**BLVRB, Flavin reductase (NADPH), Homo sapiens (entries 1 to 243 of 1216)**

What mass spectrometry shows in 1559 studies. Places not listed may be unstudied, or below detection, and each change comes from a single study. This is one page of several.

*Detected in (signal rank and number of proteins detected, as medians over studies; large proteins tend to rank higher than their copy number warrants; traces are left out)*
reticulocytes [#11 of 1200 (1 study)]
imBMEP-A cells [#28 of 3500 (1 study)]
bone marrow reticulocytes [#20 of 1700 (1 study)]
red blood cells [#11 of 490 (9 studies, middle half 10 to 13)]
MDA-MB-415 cells [#40 of 4000 (1 study)]
blood [#23 of 950 (3 studies, 17 to 37)]
H1944 cells [#49 of 2700 (1 study)]
thrombus [#43 of 1800 (2 studies, 37 to 49)]
skull bone marrow [#82 of 4300 (1 study)]
A549-ACE2 cells (Homo sapiens with Severe acute respiratory syndrome-related coronavirus) [#96 of 5700 (1 study)]
mural thrombus [#57 of 1700 (1 study)]
1321N1 cells [#140 of 11000 (1 study)]
subcutaneous adipose tissue [#78 of 3100 (4 studies, 20 to 110)]
SET-2 cells [#110 of 5900 (1 study)]
intervertebral disc [#61 of 1400 (1 study)]
anterior lens capsule [#120 of 5500 (1 study)]
bile [#76 of 2000 (2 studies, 13 to 140)]
mature monocyte-derived dendritic cells (Homo sapiens with human herpesvirus 2) [#110 of 3800 (1 study)]
alveolar type 2 epithelial cells [#88 of 2600 (1 study)]
liver metastasis [#150 of 7000 (1 study)]
vertebra bone marrow [#130 of 5400 (1 study)]
mature monocyte-derived dendritic cells (Homo sapiens with human herpesvirus 1) [#110 of 3800 (1 study)]
mature monocyte-derived dendritic cells [#120 of 3800 (1 study)]
K562 cells [#150 of 5900 (24 studies, middle half 90 to 280)]
monocyte-derived mature dendritic cells (Homo sapiens with Human alphaherpesvirus 1) [#120 of 3900 (1 study)]
pelvis bone marrow [#150 of 5500 (1 study)]
monocyte-derived mature dendritic cells (Homo sapiens with Human alphaherpesvirus 2) [#120 of 3900 (1 study)]
intervertebral disc (Homo sapiens with Mycobacterium tuberculosis) [#75 of 1400 (1 study)]
sonicate fluid [#88 of 1900 (2 studies, 26 to 150)]
monocyte-derived mature dendritic cells [#130 of 3900 (1 study)]
skeletal muscle interstitial fluid [#42 of 380 (1 study)]
jaw bone [#30 of 190 (1 study)]
head and neck squamous cell carcinoma tumor [#210 of 9200 (1 study)]
vertebra [#170 of 5700 (1 study)]
pelvis [#170 of 5400 (1 study)]
NCI-H2030 cells [#170 of 5600 (2 studies, 170 to 180)]
UT-7 cells [#180 of 5900 (1 study)]
infected red blood cells (Plasmodium falciparum with Homo sapiens) [#110 of 1900 (1 study)]
cultured adipocytes [#190 of 6000 (1 study)]
abdominal aorta [#66 of 600 (1 study)]
lung adenocarcinoma cells [#210 of 5600 (3 studies, 110 to 730)]
bronchial epithelial cells (Homo sapiens with Severe acute respiratory syndrome-related coronavirus) [#210 of 5400 (1 study)]
HepaRG cells [#140 of 2200 (3 studies, 90 to 150)]
lung [#160 of 3200 (10 studies, middle half 120 to 300)]
monocytes (Homo sapiens with Zika virus) [#160 of 2800 (1 study)]
H1688 cells [#140 of 2200 (1 study)]
motor cortex [#170 of 3000 (1 study)]
A549 cells (Homo sapiens with Influenza A virus) [#260 of 7100 (4 studies, 160 to 810)]
microglia [#260 of 7200 (1 study)]
type 2 skeletal muscle fibers [#140 of 1900 (1 study)]
liver [#210 of 4700 (21 studies, middle half 160 to 460)]
U-87 MG cells [#270 of 7400 (3 studies, 240 to 1100)]
bronchial epithelial cells (Homo sapiens with Severe acute respiratory syndrome coronavirus 2) [#230 of 5400 (1 study)]
hematopoietic stem cells [#190 of 3500 (1 study)]
circulating osteoprogenitor cells [#180 of 2900 (1 study)]
urinary bladder [#220 of 4600 (1 study)]
BT-474 cells [#260 of 5800 (4 studies, 180 to 1100)]
pancreatic cancer cell lines [#200 of 3500 (1 study)]
choroid plexus organoids [#270 of 6300 (1 study)]
soleus muscle [#240 of 4700 (2 studies, 190 to 280)]
HEL92.1.7 cells [#260 of 5800 (1 study)]
skeletal muscle fibers [#170 of 2400 (5 studies, 70 to 730)]
aortic valve [#220 of 3800 (1 study)]
IMR-90 cells [#310 of 7500 (1 study)]
hepatocyte spheroids [#200 of 3200 (3 studies, 160 to 360)]
visceral adipose tissue [#170 of 2300 (3 studies, 81 to 190)]
primary hepatocytes [#250 of 4900 (3 studies, 200 to 280)]
HEL cells [#270 of 5500 (1 study)]
nasal epithelium ALI culture [#240 of 4300 (1 study)]
skull [#240 of 4200 (2 studies, 110 to 370)]
thyroid gland [#240 of 4000 (3 studies, 180 to 300)]
hepatocytes [#220 of 3500 (7 studies, 130 to 760)]
lung tumor [#260 of 4700 (5 studies, 98 to 2200)]
nasal epithelium ALI culture (Homo sapiens with Severe acute respiratory syndrome coronavirus 2) [#250 of 4300 (1 study)]
A549 cells [#300 of 6200 (31 studies, middle half 200 to 560)]
OE19 cells [#220 of 3200 (1 study)]
BLM cells [#360 of 7700 (1 study)]
right ventricle myocardium [#210 of 2600 (1 study)]
drain fluid [#160 of 1500 (1 study)]
melanoma [#360 of 7300 (3 studies, 350 to 850)]
pancreatic ductal adenocarcinoma xenograft (Homo sapiens with Mus musculus) [#220 of 2800 (1 study)]
muscle-tendon tissue [#230 of 3000 (1 study)]
left atrium [#310 of 5300 (1 study)]
cerebral arteries [#90 of 430 (1 study)]
infrarenal aorta [#210 of 2300 (1 study)]
OV81.2 cells [#370 of 7200 (1 study)]
A549 cells (Homo sapiens with Severe acute respiratory syndrome coronavirus 2) [#280 of 4100 (4 studies, 210 to 810)]
monocytes [#240 of 2900 (4 studies, 150 to 420)]
carotid atherosclerotic plaque [#240 of 3000 (2 studies, 230 to 260)]
HCC1937 cells [#280 of 4100 (1 study)]
LPS141 cells [#360 of 6600 (1 study)]
dermal interstitial fluid [#160 of 1300 (1 study)]
placental villi [#260 of 3200 (1 study)]
leukemic stem/progenitor cells [#400 of 7800 (1 study)]
A549-hACE2 cells [#370 of 6700 (1 study)]
monocyte-derived dendritic cells [#210 of 2100 (1 study)]
type 1 skeletal muscle fibers [#200 of 1900 (1 study)]
olfactory mucosa [#270 of 3300 (1 study)]
surgical drain fluid [#190 of 1700 (1 study)]
SU.86.86 cells [#420 of 7900 (1 study)]
H460 cells [#330 of 4800 (2 studies, 40 to 630)]
alveoli [#180 of 1400 (1 study)]
brown adipocytes [#270 of 3100 (1 study)]
JHOC-5 cells [#410 of 6900 (2 studies, 350 to 470)]
brainstem [#310 of 4000 (1 study)]
A549-hACE2 cells (Homo sapiens with Severe acute respiratory syndrome coronavirus 2) [#410 of 6700 (1 study)]
left ventricle myocardium [#260 of 2700 (3 studies, 220 to 330)]
CaOV3 cells [#350 of 5000 (1 study)]
intermediate monocytes [#320 of 4100 (1 study)]
prostate cancer organoids [#420 of 7100 (1 study)]
T47D cells [#330 of 4300 (8 studies, middle half 250 to 440)]
MCF7 cells [#330 of 4200 (37 studies, middle half 200 to 590)]
mobilized peripheral blood CD34+ cells [#460 of 8300 (1 study)]
HPAF-II cells [#260 of 2700 (3 studies, 150 to 280)]
gingival crevicular fluid (Homo sapiens with microbial community) [#250 of 2500 (1 study)]
KM12C cells [#420 of 6800 (1 study)]
breast [#250 of 2300 (6 studies, 130 to 800)]
A549 cells (Homo sapiens with Simian adenovirus Y25 with Severe acute respiratory syndrome coronavirus 2) [#420 of 6400 (1 study)]
Capan-2 cells [#260 of 2400 (3 studies, 170 to 360)]
spleen [#300 of 3200 (1 study)]
colon submucosa/wall [#290 of 3000 (1 study)]
iPSC-derived macrophages [#360 of 4500 (4 studies, 230 to 540)]
ABC-1 cells [#310 of 3300 (1 study)]
prostate tumor orthograft (Homo sapiens with Mus musculus) [#290 of 3000 (1 study)]
jejunal mucosa [#430 of 6400 (1 study)]
lymph node [#240 of 2000 (1 study)]
colon mucosa [#340 of 3700 (4 studies, 320 to 350)]
epithelium overlying fibroblastic foci [#280 of 2500 (1 study)]
intestinal organoid monolayers (Homo sapiens with microbial community) [#440 of 6300 (1 study)]
femoral artery [#340 of 3600 (1 study)]
coronary artery [#170 of 880 (1 study)]
intestinal epithelial cell monolayers [#420 of 5500 (1 study)]
MCF7-TR cells [#320 of 3100 (1 study)]
dermis [#270 of 2300 (3 studies, 220 to 600)]
A549 cells (Homo sapiens with Influenza B virus) [#420 of 5300 (1 study)]
Caki-2 cells [#260 of 2100 (2 studies, 260 to 270)]
amnion [#260 of 2100 (1 study)]
Huh1 cells [#440 of 5900 (2 studies, 370 to 520)]
dental pulp [#170 of 870 (1 study)]
RERF-LC-KJ cells [#330 of 3300 (1 study)]
lymph node perfusate [#220 of 1500 (1 study)]
A-498 cells [#430 of 5300 (2 studies, 250 to 610)]
LNCaP cells [#420 of 5000 (8 studies, middle half 220 to 630)]
thoracic aorta [#490 of 6800 (1 study)]
MEG-01 cells [#510 of 7300 (2 studies, 480 to 530)]
macrophages [#360 of 3600 (2 studies, 170 to 540)]
skin [#290 of 2400 (14 studies, middle half 240 to 360)]
AGS cells [#430 of 5300 (3 studies, 360 to 490)]
kidney [#320 of 2700 (10 studies, middle half 220 to 480)]
H4 cells [#430 of 5100 (1 study)]
tear fluid [#320 of 2700 (6 studies, 200 to 420)]
perirhinal cortex [#430 of 4900 (1 study)]
CA1 region of hippocampus [#440 of 5300 (1 study)]
lymph [#98 of 250 (1 study)]
synovial membrane [#520 of 7000 (1 study)]
skeletal muscle [#280 of 2100 (17 studies, middle half 240 to 340)]
carotid artery [#290 of 2200 (1 study)]
small airway [#320 of 2600 (1 study)]
meninges [#330 of 2800 (2 studies, 300 to 360)]
placental villi (Homo sapiens with Zika virus) [#360 of 3200 (1 study)]
endometrium [#400 of 4000 (1 study)]
glomeruli [#390 of 3800 (2 studies, 220 to 560)]
monocyte-derived macrophages [#390 of 3900 (10 studies, middle half 240 to 510)]
brain [#400 of 3800 (5 studies, 160 to 1500)]
U2OS cells [#460 of 5200 (18 studies, middle half 370 to 810)]
ileum [#380 of 3500 (1 study)]
lung alveoli [#270 of 1700 (1 study)]
jejunal enterocytes [#520 of 6200 (1 study)]
wound fluid [#180 of 750 (1 study)]
left ventricle [#480 of 5000 (5 studies, 310 to 570)]
H1299 cells [#580 of 7300 (3 studies, 160 to 720)]
ERα-CALUX cells [#460 of 4700 (1 study)]
iPSC-derived microglia [#470 of 4800 (4 studies, 69 to 710)]
articular chondrocytes [#430 of 4000 (2 studies, 400 to 450)]
epidermis of skin equivalent [#410 of 3700 (1 study)]
LM3 cells [#490 of 5300 (1 study)]
high-grade glioma [#400 of 3500 (2 studies, 370 to 430)]
pancreatic stellate cells [#350 of 2600 (2 studies, 290 to 410)]
vertebral bone [#130 of 360 (1 study)]
metastatic pancreatic ductal adenocarcinoma tumor [#570 of 7000 (1 study)]
mammary gland [#210 of 950 (1 study)]
colon [#450 of 4300 (9 studies, middle half 350 to 1000)]
gingiva [#260 of 1400 (1 study)]
upper respiratory tract swabs (Homo sapiens with Severe acute respiratory syndrome coronavirus 2) [#240 of 1200 (1 study)]
GAMG cells [#580 of 7000 (2 studies, 490 to 670)]
ACH-3P cells [#360 of 2600 (1 study)]
HCCLM3 cells [#540 of 5800 (1 study)]
skin organoid epidermis [#590 of 7100 (1 study)]
AsPC-1 cells [#440 of 4000 (3 studies, 320 to 480)]
myocardium [#380 of 2800 (1 study)]
prostate tumor xenograft [#270 of 1500 (1 study)]
uterosacral ligament [#210 of 870 (1 study)]
acute myeloid leukemia cells [#470 of 4300 (1 study)]
pancreatic tumor [#520 of 5100 (4 studies, 320 to 1300)]
melanoma tumor [#380 of 2700 (1 study)]
glioblastoma primary cells [#410 of 3200 (1 study)]
RCC4 cells [#580 of 6300 (1 study)]
entorhinal cortex [#510 of 4800 (1 study)]
kidney tubulointerstitium [#600 of 6800 (1 study)]
3D intestinal model (Homo sapiens with Entamoeba histolytica) [#260 of 1200 (1 study)]
SNU-475 cells [#240 of 1000 (1 study)]
right atrium [#530 of 5200 (2 studies, 290 to 780)]
kidney perfusate [#130 of 310 (1 study)]
HEK293 Flp-In cells [#680 of 8400 (1 study)]
esophageal epithelium [#370 of 2500 (1 study)]
BT40 cells [#510 of 4600 (1 study)]
paraganglioma [#440 of 3500 (1 study)]
sural nerve [#230 of 920 (1 study)]
adrenal medulla [#380 of 2400 (1 study)]
jejunal enteroids [#620 of 6700 (1 study)]
interventricular septum [#570 of 5400 (1 study)]
mitral valve [#330 of 1900 (2 studies, 280 to 380)]
rectal cancer [#490 of 4000 (1 study)]
A431/CCKBR cells [#460 of 3500 (1 study)]
mammary xenograft tumor (Homo sapiens with Mus musculus) [#710 of 8100 (1 study)]
NUGC cells [#370 of 2200 (1 study)]
adipocytes [#480 of 3700 (2 studies, 250 to 710)]
OECM-1 cells [#650 of 6700 (1 study)]
PNT1A cells [#580 of 5300 (1 study)]
glioblastoma tumor [#450 of 3100 (1 study)]
honeycomb cyst airway [#480 of 3500 (1 study)]
KURAMOCHI cells [#570 of 5100 (1 study)]
temporal artery [#520 of 4200 (1 study)]
H441 cells [#700 of 7600 (3 studies, 530 to 1500)]
skin tumor [#480 of 3500 (2 studies, 330 to 620)]
left atrial appendage [#380 of 2200 (1 study)]
bronchial epithelial cells [#500 of 3700 (3 studies, 200 to 870)]
EA.hy926 cells [#720 of 7900 (2 studies, 360 to 1100)]
gingival crevicular fluid [#240 of 880 (1 study)]
peripheral nerve [#170 of 450 (1 study)]
colorectal tumor [#520 of 4000 (5 studies, 390 to 1600)]
iris [#430 of 2800 (1 study)]
organotypic epidermis [#680 of 6700 (1 study)]
SW1990 cells [#690 of 7000 (1 study)]
pancreatic stroma [#370 of 2000 (1 study)]
iPSC-derived myoblasts [#640 of 5700 (1 study)]
fibroblasts (Homo sapiens with human cytomegalovirus) [#680 of 6600 (1 study)]
LN-18 cells [#400 of 2300 (1 study)]
vertebral bone marrow [#240 of 760 (1 study)]
A2780 cells [#660 of 6100 (4 studies, 200 to 1200)]
colorectal cancer organoids [#670 of 6200 (3 studies, 480 to 1100)]
peripheral blood AML blasts [#640 of 5500 (1 study)]
AML blasts [#650 of 5800 (2 studies, 370 to 920)]